# Soluble proteome of Campylobacter jejuni NCTC 11168 in exponential growth (gel-fractionated, trypsin) [1-277 of 1109]

Campylobacter jejuni NCTC 11168, a common cause of bacterial food poisoning, was grown with shaking in Brucella broth under microaerobic conditions to mid-exponential phase. Cells were broken by bead beating, and debris and aggregates were removed by centrifugation. The soluble proteins were separated on an SDS gel, cut into eight slices and digested with trypsin. Spectra were searched against the annotated proteins plus a six-frame translation of the genome, so that small, previously unannotated proteins could also be found.

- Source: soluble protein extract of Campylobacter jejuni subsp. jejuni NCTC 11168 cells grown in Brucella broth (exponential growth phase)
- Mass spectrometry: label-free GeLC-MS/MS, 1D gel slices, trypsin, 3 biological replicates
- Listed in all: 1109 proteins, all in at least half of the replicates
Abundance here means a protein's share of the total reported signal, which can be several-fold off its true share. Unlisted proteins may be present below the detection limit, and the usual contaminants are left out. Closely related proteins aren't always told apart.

1. Elongation factor Tu (tuf) — 6.8%
2. Succinate--CoA ligase [ADP-forming] subunit beta (sucC) — 2.6%
3. Major cell-binding factor (peb1A) — 2.2%
4. pyridine nucleotide-disulfide oxidoreductase (YP_002343990.1) — 2.1%
5. hypothetical protein Cj0069 (YP_002343533.1) — 2.1%
6. Major outer membrane protein (porA) — 1.9%
7. periplasmic protein (YP_002343857.1) — 1.9%
8. isocitrate dehydrogenase (YP_002343962.1) — 1.6%
9. aspartate ammonia-lyase (YP_002343547.1) — 1.5%
10. bifunctional aconitate hydratase 2/2-methylisocitrate dehydratase (YP_002344242.1) — 1.5%
11. Elongation factor G (fusA) — 1.5%
12. Thiol peroxidase (tpx) — 1.4%
13. Elongation factor Ts (tsf) — 1.3%
14. Acetate kinase (ackA) — 1.2%
15. Serine hydroxymethyltransferase (glyA) — 1.2%
16. citrate synthase (YP_002345049.1) — 1.1%
17. Chaperonin GroEL (groEL) — 1%
18. malate oxidoreductase (YP_002344677.1) — 1%
19. pyruvate-flavodoxin oxidoreductase (YP_002344856.1) — 0.98%
20. 2-oxoglutarate-acceptor oxidoreductase subunit OorA (YP_002343967.1) — 0.9%
21. aspartate aminotransferase (YP_002344169.1) — 0.88%
22. cytochrome C551 peroxidase (YP_002343796.1) — 0.87%
23. Periplasmic nitrate reductase (napA) — 0.83%
24. methyltransferase (YP_002344803.1) — 0.83%
25. Trigger factor (tig) — 0.8%
26. periplasmic protein (YP_002343552.1) — 0.76%
27. NLPA family lipoprotein (YP_002344179.1) — 0.74%
28. Ni/Fe-hydrogenase large subunit (YP_002344657.1) — 0.69%
29. iron-uptake ABC transporter substrate-binding protein (YP_002343633.1) — 0.68%
30. 2-nitropropane dioxygenase (YP_002344661.1) — 0.64%
31. periplasmic protein (YP_002345091.1) — 0.63%
32. succinyl-CoA synthetase subunit alpha (YP_002343965.1) — 0.59%
33. S-adenosylmethionine synthetase (YP_002344489.1) — 0.58%
34. non-heme iron protein (YP_002343484.1) — 0.58%
35. MCP-type signal transduction protein (YP_002344503.1) — 0.56%
36. Fructose-bisphosphate aldolase (fba) — 0.56%
37. MCP-type signal transduction protein (YP_002343882.1) — 0.53%
38. periplasmic protein (YP_002344393.1) — 0.53%
39. branched-chain amino acid ABC transporter substrate-binding protein (YP_002344414.1) — 0.51%
40. 5-hydroxyisourate hydrolase (YP_002344133.1) — 0.48%
41. alkyl hydroperoxide reductase (YP_002343772.1) — 0.48%
42. Argininosuccinate synthase (argG) — 0.47%
43. 2-oxoglutarate-acceptor oxidoreductase subunit OorB (YP_002343968.1) — 0.47%
44. DNA polymerase III subunit beta (YP_002343474.1) — 0.47%
45. Adenylate kinase (adk) — 0.46%
46. Flagellin A (flaA) — 0.43%
47. DNA protection during starvation protein (dps) — 0.43%
48. L-serine dehydratase (YP_002344993.1) — 0.42%
49. Ketol-acid reductoisomerase (NADP(+)) (ilvC) — 0.42%
50. Phosphoenolpyruvate carboxykinase (ATP) (pckA) — 0.41%
51. cytochrome C (YP_002343508.1) — 0.41%
52. Cysteine synthase B (cysM) — 0.4%
53. Tungstate-binding protein TupA (tupA) — 0.4%
54. periplasmic protein (YP_002344768.1) — 0.4%
55. Chaperone protein HtpG (htpG) — 0.4%
56. saccharopine dehydrogenase (YP_002343630.1) — 0.4%
57. Phosphoserine aminotransferase (serC) — 0.4%
58. methyltransferase (YP_002344715.1) — 0.39%
59. cysteine desulfurase (YP_002343683.1) — 0.37%
60. 2-hydroxyacid dehydrogenase (YP_002343810.1) — 0.36%
61. phosphate ABC transporter substrate-binding protein (YP_002344043.1) — 0.35%
62. DNA-directed RNA polymerase subunit beta (rpoB) — 0.35%
63. malonyl CoA-acyl carrier protein transacylase (YP_002343576.1) — 0.35%
64. branched-chain amino acid ABC transporter substrate-binding protein (YP_002344413.1) — 0.34%
65. Chaperone protein DnaK (dnaK) — 0.34%
66. Superoxide dismutase [Fe] (sodB) — 0.34%
67. hypothetical protein Cj0248 (YP_002343690.1) — 0.33%
68. glyceraldehyde 3-phosphate dehydrogenase (YP_002344786.1) — 0.32%
69. biotin carboxylase (YP_002344680.1) — 0.32%
70. hypothetical protein Cj1324 (YP_002344714.1) — 0.32%
71. Adenylosuccinate synthetase (purA) — 0.31%
72. chemotaxis protein (YP_002343726.1) — 0.31%
73. DNA-directed RNA polymerase subunit beta' (rpoC) — 0.31%
74. fumarate reductase flavoprotein subunit (YP_002343846.1) — 0.3%
75. UDP-GlcNAc/Glc 4-epimerase (YP_002344524.1) — 0.3%
76. major antigenic peptide PEB2 (YP_002344185.1) — 0.3%
77. coproporphyrinogen III oxidase (YP_002344387.1) — 0.3%
78. ATP/GTP-binding protein (YP_002344975.1) — 0.29%
79. Elongation factor P (efp) — 0.28%
80. 4-hydroxy-tetrahydrodipicolinate synthase (dapA) — 0.28%
81. 2,3-bisphosphoglycerate-independent phosphoglycerate mutase (gpmI) — 0.28%
82. UDP-N-acetylbacillosamine transaminase (pglE) — 0.27%
83. peptidase (YP_002344375.1) — 0.27%
84. nitrogen fixation protein NifU (YP_002343682.1) — 0.26%
85. Large ribosomal subunit protein uL1 (rplA) — 0.26%
86. NADP-dependent alcohol dehydrogenase (YP_002344920.1) — 0.26%
87. glutamate--tRNA ligase (YP_002344678.1) — 0.26%
88. peptide ABC transporter substrate-binding protein (YP_002344953.1) — 0.26%
89. ankyrin repeat-containing protein (YP_002344241.1) — 0.25%
90. Phosphoribosylaminoimidazole-succinocarboxamide synthase (purC) — 0.25%
91. 3-oxoacyl-ACP synthase (YP_002343879.1) — 0.25%
92. hypothetical protein Cj0554 (YP_002343985.1) — 0.25%
93. pyruvate kinase (YP_002343829.1) — 0.24%
94. major antigenic peptide PEB3 (YP_002343730.1) — 0.24%
95. 5-oxoprolinase subunit A (pxpA) — 0.24%
96. Fumarate hydratase class II (fumC) — 0.23%
97. thioredoxin reductase (YP_002343606.1) — 0.23%
98. formate dehydrogenase accessory protein (YP_002344887.1) — 0.23%
99. Fructose-1,6-bisphosphatase class 1 (fbp) — 0.23%
100. GDP-L-fucose synthetase (YP_002344811.1) — 0.23%
101. threonine synthase (YP_002344219.1) — 0.22%
102. DNA-directed RNA polymerase subunit alpha (rpoA) — 0.22%
103. peptidyl-prolyl cis-trans isomerase (YP_002344026.1) — 0.22%
104. flagellar hook protein FlgE (YP_002345095.1) — 0.22%
105. glutamate--tRNA ligase (YP_002344252.1) — 0.22%
106. FKBP-type peptidyl-prolyl cis-trans isomerase (YP_002343575.1) — 0.22%
107. Porphobilinogen deaminase (hemC) — 0.22%
108. Tyrosine--tRNA ligase (tyrS) — 0.21%
109. Aminodeoxyfutalosine nucleosidase (pfs) — 0.21%
110. delta-aminolevulinic acid dehydratase (YP_002344390.1) — 0.21%
111. ATP synthase subunit beta (atpD) — 0.21%
112. Enolase (eno) — 0.21%
113. GDP-D-glycero-alpha-D-manno-heptose dehydrogenase (Cj1427c) — 0.2%
114. 30S ribosomal protein S1 (YP_002344292.1) — 0.2%
115. Probable malate:quinone oxidoreductase (mqo) — 0.2%
116. 2-oxoglutarate-acceptor oxidoreductase subunit OorC (YP_002343969.1) — 0.2%
117. Aspartate-semialdehyde dehydrogenase (asd) — 0.19%
118. Ribose-phosphate pyrophosphokinase (prs) — 0.19%
119. iron-sulfur protein (YP_002343536.1) — 0.19%
120. O-acetylhomoserine (thiol)-lyase (YP_002345093.1) — 0.19%
121. molybdenum cofactor biosynthesis protein MogA (YP_002344143.1) — 0.19%
122. succinate dehydrogenase flavoprotein subunit (YP_002343874.1) — 0.19%
123. Protein RecA (recA) — 0.18%
124. MdaB protein (YP_002344917.1) — 0.18%
125. two-component regulator (YP_002343793.1) — 0.18%
126. transketolase (YP_002345014.1) — 0.18%
127. ABC transporter substrate-binding protein (YP_002343603.1) — 0.18%
128. Phosphoglycerate kinase (pgk) — 0.18%
129. phosphate acetyltransferase (YP_002344106.1) — 0.18%
130. Small ribosomal subunit protein uS3 (rpsC) — 0.17%
131. Histidinol-phosphate aminotransferase (hisC) — 0.17%
132. hypothetical protein Cj0706 (YP_002344124.1) — 0.17%
133. enoyl-ACP reductase (YP_002344783.1) — 0.16%
134. oxidoreductase (YP_002344240.1) — 0.16%
135. hypothetical protein Cj1495c (YP_002344875.1) — 0.16%
136. NLPA family lipoprotein (YP_002344178.1) — 0.16%
137. pyruvate carboxylase B subunit (YP_002344331.1) — 0.16%
138. hypothetical protein Cj1368 (YP_002344756.1) — 0.16%
139. UDP-glucose 6-dehydrogenase (kfiD) — 0.15%
140. Large ribosomal subunit protein uL2 (rplB) — 0.15%
141. UDP-N-acetylmuramoyl-L-alanyl-D-glutamate--2,6-diaminopimelate ligase (murE) — 0.15%
142. UDP-N-acetylglucosamine 1-carboxyvinyltransferase (murA) — 0.15%
143. hypothetical protein Cj0427 (YP_002343864.1) — 0.15%
144. Histidinol dehydrogenase (hisD) — 0.15%
145. Aspartate--tRNA(Asp/Asn) ligase (aspS) — 0.15%
146. hypothetical protein Cj0073c (YP_002343535.1) — 0.15%
147. Small ribosomal subunit protein uS2 (rpsB) — 0.15%
148. hypothetical protein Cj1309c (YP_002344699.1) — 0.15%
149. Uroporphyrinogen decarboxylase (hemE) — 0.14%
150. ribosome-binding ATPase (YP_002344328.1) — 0.14%
151. flavodoxin FldA (YP_002344770.1) — 0.14%
152. 2-dehydro-3-deoxyphosphooctonate aldolase (kdsA) — 0.14%
153. Small ribosomal subunit protein uS4 (rpsD) — 0.14%
154. Peptide chain release factor 2 (prfB) — 0.14%
155. lysine decarboxylase family protein (YP_002343518.1) — 0.14%
156. succinate dehydrogenase subunit C (YP_002343876.1) — 0.14%
157. 4-methyl-5(beta-hydroxyethyl)-thiazole monophosphate synthesis protein (YP_002344298.1) — 0.14%
158. 3-ketoacyl-ACP reductase (YP_002343872.1) — 0.14%
159. bifunctional 3,4-dihydroxy-2-butanone 4-phosphate synthase/GTP cyclohydrolase II protein (YP_002344002.1) — 0.14%
160. molybdenum ABC transporter substrate-binding lipoprotein (YP_002343741.1) — 0.13%
161. Cysteine--tRNA ligase (cysS) — 0.13%
162. sigma-54 associated transcriptional activator (YP_002344419.1) — 0.13%
163. proline dehydrogenase/delta-1-pyrroline-5-carboxylate dehydrogenase (YP_002344882.1) — 0.13%
164. Aspartyl/glutamyl-tRNA(Asn/Gln) amidotransferase subunit B (gatB) — 0.13%
165. Large ribosomal subunit protein uL4 (rplD) — 0.13%
166. formate dehydrogenase large subunit (YP_002344890.1) — 0.13%
167. UDP-N-acetylglucosamine 4,6-dehydratase (inverting) (pseB) — 0.13%
168. succinate dehydrogenase iron-sulfur protein (YP_002343875.1) — 0.12%
169. ATP-dependent protease ATPase subunit HslU (hslU) — 0.12%
170. cell division protein FtsA (YP_002344113.1) — 0.12%
171. Isoleucine--tRNA ligase (ileS) — 0.12%
172. Carbamoyl phosphate synthase large chain (carB) — 0.12%
173. 3-deoxy-manno-octulosonate cytidylyltransferase (YP_002344220.1) — 0.12%
174. Large ribosomal subunit protein uL3 (rplC) — 0.12%
175. Valine--tRNA ligase (valS) — 0.12%
176. ATP synthase subunit alpha (atpA) — 0.12%
177. hypothetical protein Cj0872 (YP_002344273.1) — 0.12%
178. Serine--tRNA ligase (serS) — 0.12%
179. Large ribosomal subunit protein bL25 (rplY) — 0.12%
180. aspartatokinase (YP_002344012.1) — 0.12%
181. inosine 5-monophosphate dehydrogenase (YP_002344453.1) — 0.12%
182. D-3-phosphoglycerate dehydrogenase (YP_002344290.1) — 0.11%
183. sialic acid synthase (YP_002344534.1) — 0.11%
184. S-ribosylhomocysteine lyase (luxS) — 0.11%
185. hypothetical protein Cj1574c (YP_002344943.1) — 0.11%
186. two-component regulator (YP_002344652.1) — 0.11%
187. Carbamoyl phosphate synthase small chain (carA) — 0.11%
188. acetyltransferase (YP_002343672.1) — 0.11%
189. adenylosuccinate lyase (YP_002343495.1) — 0.11%
190. oxidoreductase (YP_002344214.1) — 0.11%
191. Phenylalanine--tRNA ligase alpha subunit (pheS) — 0.11%
192. hypothetical protein Cj0462 (YP_002343896.1) — 0.11%
193. ribonucleotide-diphosphate reductase subunit beta (YP_002343674.1) — 0.1%
194. Transaldolase (tal) — 0.1%
195. branched-chain amino acid aminotransferase (YP_002343711.1) — 0.1%
196. protease (YP_002343943.1) — 0.1%
197. Protein translocase subunit SecA (secA) — 0.1%
198. serine protease (YP_002344619.1) — 0.1%
199. rod shape-determining protein MreB (YP_002343718.1) — 0.1%
200. hydrogenase isoenzymes formation protein (YP_002344053.1) — 0.1%
201. Glutamyl-tRNA(Gln) amidotransferase subunit A (gatA) — 0.099%
202. Phosphoribosylamine--glycine ligase (purD) — 0.098%
203. phosphomethylpyrimidine kinase (YP_002344475.1) — 0.098%
204. GMC oxidoreductase subunit (YP_002343852.1) — 0.096%
205. Nucleoside diphosphate kinase (ndk) — 0.096%
206. pseudaminic acid biosynthesis protein PseA (YP_002344706.1) — 0.096%
207. Alanine--tRNA ligase (alaS) — 0.095%
208. fumarylacetoacetate (FAA) hydrolase family protein (YP_002343493.1) — 0.095%
209. Pantothenate synthetase (panC) — 0.094%
210. chemotaxis histidine kinase (YP_002343725.1) — 0.094%
211. exporting protein (YP_002344605.1) — 0.093%
212. SAM domain-containing methyltransferase (YP_002344690.1) — 0.093%
213. Ornithine carbamoyltransferase, anabolic (argF) — 0.092%
214. GTP-binding protein TypA (YP_002343510.1) — 0.09%
215. Dihydroxyacetone phosphate transaminase Cj1437c (Cj1437c) — 0.09%
216. 2,3,4,5-tetrahydropyridine-2,6-dicarboxylate N-succinyltransferase (dapD) — 0.09%
217. Succinyl-diaminopimelate desuccinylase (dapE) — 0.089%
218. Phosphoheptose isomerase 1 (gmhA1) — 0.087%
219. protease (YP_002344119.1) — 0.086%
220. 3(2),5-bisphosphate nucleotidase (YP_002345048.1) — 0.084%
221. Arginine--tRNA ligase (argS) — 0.083%
222. hydrogenase isoenzymes formation protein (YP_002344056.1) — 0.082%
223. UDP-galactopyranose mutase (YP_002344822.1) — 0.082%
224. NLPA family lipoprotein (YP_002344177.1) — 0.082%
225. Leucine--tRNA ligase (leuS) — 0.08%
226. Large ribosomal subunit protein uL10 (rplJ) — 0.08%
227. tRNA-specific 2-thiouridylase MnmA (mnmA) — 0.079%
228. UDP-N-acetylmuramate--L-alanine ligase (murC) — 0.079%
229. Bifunctional protein HldE (hldE) — 0.078%
230. Glutamate-1-semialdehyde 2,1-aminomutase (hemL) — 0.078%
231. two-component regulator (YP_002344618.1) — 0.078%
232. Probable transcriptional regulatory protein Cj1172c (Cj1172c) — 0.077%
233. two-component response regulator (YP_002344072.1) — 0.076%
234. hypothetical protein Cj0350 (YP_002343788.1) — 0.076%
235. Triosephosphate isomerase (tpiA) — 0.075%
236. acetyl-CoA carboxylase subunit A (YP_002344432.1) — 0.075%
237. tRNA-2-methylthio-N(6)-dimethylallyladenosine synthase (miaB) — 0.074%
238. NH(3)-dependent NAD(+) synthetase (nadE) — 0.074%
239. ATP-binding protein (YP_002343527.1) — 0.074%
240. Large ribosomal subunit protein uL5 (rplE) — 0.074%
241. Uridylate kinase (pyrH) — 0.072%
242. Inorganic pyrophosphatase (ppa) — 0.072%
243. DegT family aminotransferase (YP_002343937.1) — 0.072%
244. molydopterin containing oxidoreductase (YP_002343477.1) — 0.071%
245. Threonine--tRNA ligase (thrS) — 0.071%
246. Glutamine--fructose-6-phosphate aminotransferase [isomerizing] (glmS) — 0.07%
247. glycine--tRNA ligase subunit beta (YP_002344625.1) — 0.07%
248. CTP:phosphoglutamine cytidylyltransferase (Cj1416c) — 0.069%
249. methyltransferase (YP_002344802.1) — 0.069%
250. Methionine--tRNA ligase (metG) — 0.069%
251. ABC transporter ATP-binding protein (YP_002343863.1) — 0.069%
252. 1-(5-phosphoribosyl)-5-[(5-phosphoribosylamino)methylideneamino] imidazole-4-carboxamide isomerase (hisA) — 0.069%
253. UDP-4-amino-4,6-dideoxy-N-acetyl-beta-L-altrosamine transaminase (pseC) — 0.069%
254. transcription termination factor Rho (YP_002344547.1) — 0.068%
255. Thiazole synthase (thiG) — 0.068%
256. aminotransferase (YP_002343610.1) — 0.068%
257. Tryptophan--tRNA ligase (trpS) — 0.068%
258. Translation initiation factor IF-2 (infB) — 0.068%
259. DNA gyrase subunit B (gyrB) — 0.068%
260. outer membrane fibronectin-binding protein (YP_002344858.1) — 0.068%
261. signal recognition particle protein (YP_002344127.1) — 0.068%
262. Lysine--tRNA ligase (lysS) — 0.066%
263. Phosphomethylpyrimidine synthase (thiC) — 0.066%
264. ADP-glyceromanno-heptose 6-epimerase (YP_002344542.1) — 0.066%
265. Imidazole glycerol phosphate synthase subunit hisF1 (hisF1) — 0.065%
266. Tol-Pal system protein TolB (tolB) — 0.065%
267. Small ribosomal subunit protein uS7 (rpsG) — 0.065%
268. Dihydroxy-acid dehydratase (ilvD) — 0.065%
269. ATP phosphoribosyltransferase (hisG) — 0.065%
270. hypothetical protein Cj1289 (YP_002344679.1) — 0.064%
271. hypothetical protein Cj1555c (YP_002344926.1) — 0.064%
272. radical SAM domain-containing protein (YP_002344635.1) — 0.064%
273. thiamine biosynthesis protein ThiF (YP_002344441.1) — 0.064%
274. cytochrome C551 peroxidase (YP_002343492.1) — 0.063%
275. Biotin synthase (bioB) — 0.063%
276. ATP/GTP-binding protein (YP_002344436.1) — 0.063%
277. signal recognition particle protein (YP_002344597.1) — 0.063%

Elongation factor Tu heads the list, and many of the most abundant proteins are TCA-cycle and related enzymes, including succinyl-CoA synthetase, isocitrate dehydrogenase, aconitase, citrate synthase and 2-oxoglutarate oxidoreductase. Aspartate ammonia-lyase and the amino acid-binding protein PEB1A also rank high, which fits the textbook view of C. jejuni as a bacterium that feeds mainly on amino acids rather than sugars. Because the extract was cleared only by centrifugation, periplasmic proteins and some membrane-associated ones, such as the major outer membrane protein PorA and chemoreceptors, appear alongside cytoplasmic proteins. Values are each protein's share of the total measured intensity, not absolute amounts.